# Homo sapiens OMD, Osteomodulin [Q99983]

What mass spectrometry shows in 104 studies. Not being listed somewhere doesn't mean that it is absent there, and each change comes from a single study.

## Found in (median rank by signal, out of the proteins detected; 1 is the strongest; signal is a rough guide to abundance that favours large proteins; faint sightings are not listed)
• tooth dentine: rank 28 of 120 (1 study)
• dentin: rank 28 of 120 (1 study)
• amnion: rank 120 of 2100 (1 study)
• outer annulus fibrosus: rank 130 of 1500 (1 study)
• jaw bone: rank 50 of 190 (1 study)
• articular cartilage deep zone: rank 45 of 99 (1 study)
• NP/inner annulus fibrosus: rank 160 of 990 (1 study)
• nucleus pulposus: rank 160 of 830 (1 study)
• annulus fibrosus: rank 58 of 100 (1 study)
• inner annulus fibrosus: rank 180 of 970 (1 study)
• vertebral bone: rank 110 of 360 (1 study)
• articular cartilage middle zone: rank 66 of 110 (1 study)
• mural thrombus: rank 300 of 1700 (1 study)
• articular cartilage: rank 190 of 630 (3 studies, 18 to 310)
• carotid artery: rank 380 of 2200 (1 study)
• cerebrospinal fluid: rank 250 of 780 (23 studies, middle half 210 to 280)
• meningioma: rank 310 of 1100 (1 study)
• blood serum: rank 300 of 890 (2 studies, 300 to 310)
• blood plasma: rank 260 of 520 (3 studies, 220 to 340)
• carotid atherosclerotic plaque: rank 660 of 3000 (2 studies, 540 to 770)
• skull: rank 800 of 4200 (2 studies, 730 to 870)
• gingiva: rank 500 of 1400 (1 study)
• infrarenal aorta: rank 650 of 2300 (1 study)
• dental pulp: rank 400 of 870 (1 study)
• aqueous humor: rank 410 of 780 (5 studies, 380 to 460)
• intervertebral disc: rank 570 of 1400 (1 study)
• skull bone marrow: rank 1000 of 4300 (1 study)
• arterial media: rank 430 of 670 (1 study)
• vitreous humor: rank 440 of 640 (1 study)
• mitral valve: rank 1100 of 3000 (1 study)
• amniotic fluid: rank 840 of 1700 (2 studies, 490 to 1200)
• meninges: rank 1100 of 3100 (1 study)
• aortic valve: rank 1300 of 3800 (1 study)
• sonicate fluid: rank 1200 of 2700 (1 study)
• muscle-tendon tissue: rank 1300 of 3000 (1 study)
• urine: rank 1100 of 2000 (5 studies, 420 to 1600)
• pancreatic tumor stroma: rank 1200 of 1900 (1 study)
• pancreatic tumor: rank 2500 of 8200 (2 studies, 1800 to 3100)
• skin: rank 1400 of 2400 (4 studies, 470 to 3400)
• thoracic aorta: rank 2600 of 6800 (1 study)
• breast tumor: rank 1800 of 2900 (3 studies, 1500 to 1800)
• femoral artery: rank 2200 of 3600 (1 study)
• olfactory mucosa: rank 2200 of 3300 (1 study)
• bile duct: rank 2700 of 4600 (1 study)
• right atrium: rank 3200 of 5300 (1 study)
• pelvis bone marrow: rank 3500 of 5500 (1 study)
• breast: rank 4100 of 7300 (1 study)
• midbrain organoids: rank 4000 of 6300 (1 study)
• pancreatic stroma: rank 3700 of 5300 (1 study)
• vertebra: rank 3900 of 5700 (1 study)
• head and neck squamous cell carcinoma tumor: rank 5000 of 9200 (1 study)

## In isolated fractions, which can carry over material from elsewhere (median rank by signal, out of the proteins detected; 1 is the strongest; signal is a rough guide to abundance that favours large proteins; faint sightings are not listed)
• cerebrospinal fluid, depleted of abundant proteins: rank 170 of 1400 (2 studies, 140 to 190)
• mesenchymal stromal cells, extracellular vesicles: rank 220 of 2200 (1 study)
• aorta, anion exchange late peak: rank 180 of 1200 (1 study)
• aorta, anion exchange early peak: rank 220 of 1200 (1 study)
• cerebrospinal fluid, extracellular vesicles: rank 240 of 1300 (1 study)
• blood plasma, extracellular vesicles: rank 210 of 930 (1 study)
• cerebrospinal fluid, bead-enriched fraction: rank 240 of 880 (1 study)
• urine, extracellular vesicles: rank 410 of 2200 (4 studies, 180 to 710)
• bone marrow mesenchymal stromal cells, culture medium: rank 520 of 1900 (1 study)
• blood plasma, depleted of abundant proteins: rank 640 of 2600 (2 studies, 590 to 690)
• dental pulp stem cells, culture medium: rank 640 of 2300 (1 study)
• ASC52telo cells, extracellular vesicles: rank 960 of 3700 (1 study)

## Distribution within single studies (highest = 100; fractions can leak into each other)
• skull 100, pelvis 25, vertebra 18
• fractions of aorta: anion exchange late peak 100, anion exchange early peak 87, whole extract 9
• fractions of aorta: anion exchange late peak 100, whole extract 19, heparin cation exchange peak 3

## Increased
• surgically resected breast tissue from patients with triple-negative breast cancer | triple-negative breast tumor vs matched adjacent non-tumor tissue | 4.4x (n=9)
• cerebrospinal fluid from human donors | 0.1% blood spike-in vs no blood | 2.3x (n=4)
• cerebrospinal fluid from human donors | 1% blood spike-in vs no blood | 2.3x (n=4)
• normal skin tissue adjacent to keloid scars from patients | keloid scar vs adjacent normal skin | 13x (n=6)
• tissue-engineered human veins | reconditioning with whole blood vs decellularized | 1.4x (n=15)
• decalcified lumbar vertebral cancellous bone from human cadavers | osteoblastic vs osteolytic prostate cancer bone metastasis | 2.5x (n=14)

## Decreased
• conditioned medium of human adipocytes differentiated in culture from adipose-derived stem cells | HSL siRNA knockdown vs control GFP siRNA | 2.2x (n=8)
• high-abundance-protein-depleted serum from adult humans | COVID-19 patients vs healthy controls | 1.7x (n=7)
• cerebrospinal fluid from human patients | subarachnoid hemorrhage vs control | 1.9x (n=4)
• proliferative early-passage human IMR90 lung fibroblasts | Inflachromene (5 days) vs untreated | 6.8x (n=3)
• sonicate fluid from arthroplasty components removed at revision surgery from people | periprosthetic joint infection vs non-infectious arthroplasty failure | 2.5x (n=24)

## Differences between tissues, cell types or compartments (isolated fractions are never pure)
• guanidine-HCl extracts of thoracic aortic aneurysm tissue from patients | anion exchange late peak vs protein extract | 5.8x higher (n=4)
• guanidine-HCl extracts of thoracic aortic aneurysm tissue from patients | anion exchange early peak vs protein extract | 10x higher (n=3)
• Homo sapiens | stroma vs tumor epithelium | 8x higher (n=15)
• Homo sapiens | skull vs pelvis | 4.1x higher (n=15)
• Homo sapiens | skull vs vertebra | 5.6x higher (n=15)
• Homo sapiens | subacromial bursa vs supraspinatus tendon | 3.4x lower (n=7)